Coiled-coil alpha-helical rod protein 1 (Cchcr1) in Mus musculus

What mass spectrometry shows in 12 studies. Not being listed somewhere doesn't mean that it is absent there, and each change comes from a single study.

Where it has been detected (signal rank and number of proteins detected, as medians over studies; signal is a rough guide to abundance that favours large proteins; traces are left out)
* round spermatids: #3400 of 7000 (1 study)
* E0771 cells: #3600 of 6000 (1 study)
* Hepa 1-6 cells: #4100 of 7800 (1 study)
* B cells: #4600 of 7500 (1 study)
* ML-1 cells: #4600 of 7100 (1 study)
* CD8+ T cells: #4600 of 6800 (1 study)
* liver: #5000 of 7200 (1 study)
* blood progenitor cells: #5600 of 8300 (1 study)

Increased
* Acly shRNA knockdown vs control, in mouse C3H10T1/2 cells: 2.4× (n=3)
* 24 h of epiblast-like cell induction vs untreated, in mouse embryonic stem cells (E14TG2a) differentiated towards epiblast-like cells: 2× (n=4)
* 48 h of epiblast-like cell induction vs untreated, in mouse embryonic stem cells (E14TG2a) differentiated towards epiblast-like cells: 2.9× (n=4)
* 72 h of epiblast-like cell induction vs untreated, in mouse embryonic stem cells (E14TG2a) differentiated towards epiblast-like cells: 1.9× (n=4)
* Elp3 knockout vs control, both DMSO, in mouse EPP2 pancreatic cancer cells with doxycycline-induced Cas9: 1.5× (n=5)
* high-fat diet vs normal chow diet, in liver of mice: 1.6× (n=8)
* early pachytene vs zygotene spermatocytes, in sorted male germ cells from mouse testis: 3× (n=3)

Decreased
* TLR9 ligand added vs none, in wild-type B cells stimulated with anti-IgM and anti-CD40, in splenic CD23+ B cells from mice, purified and stimulated in vitro: 1.4× (n=4)
* TLR9 ligand added vs none, in Rock1 knockout B cells stimulated with anti-IgM and anti-CD40, in splenic CD23+ B cells from mice, purified and stimulated in vitro: 1.5× (n=4)
* 200 nM halofuginone (5 h) vs untreated, in eIF2α S/S cells, in mouse embryonic fibroblasts with wild-type eIF2α (S/S): 1.3× (n=2)
* 200 nM halofuginone (5 h) vs untreated, in eIF2α A/A cells, in mouse embryonic fibroblasts with non-phosphorylatable eIF2α (S51A, A/A): 1.5× (n=2)
* zygotene vs leptotene spermatocytes, in sorted male germ cells from mouse testis: 1.8× (n=3)